Title: MEPCE (RNA methyltransferase) in Sus scrofa [A0A480IT56]

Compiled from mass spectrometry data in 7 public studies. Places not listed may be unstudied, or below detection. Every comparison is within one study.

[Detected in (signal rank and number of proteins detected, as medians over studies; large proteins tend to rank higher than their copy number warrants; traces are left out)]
* granulosa cells: rank 1900 of 4300 (1 study)
* pancreatic ductal organoids: rank 2800 of 8300 (1 study)
* pancreas: rank 3400 of 6500 (2 studies, 2900 to 3900)
* endometrium: rank 3200 of 5100 (1 study)
* pituitary gland: rank 4000 of 6400 (1 study)
* right atrium: rank 3600 of 5200 (1 study)